**EGF-like domain-containing protein (gldi-2) in Caenorhabditis elegans [Q7JP80]**

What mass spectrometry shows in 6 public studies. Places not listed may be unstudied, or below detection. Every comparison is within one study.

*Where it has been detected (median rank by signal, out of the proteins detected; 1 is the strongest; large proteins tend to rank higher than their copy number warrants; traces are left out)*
• whole animal  #2100 of 4700 (2 studies, 1500 to 2700)
• whole organism  #2300 of 5100 (3 studies, 2000 to 2800)

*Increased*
• day 6 vs day 0, wild type — insoluble protein aggregates from Caenorhabditis elegans — 1.9-fold (n=3)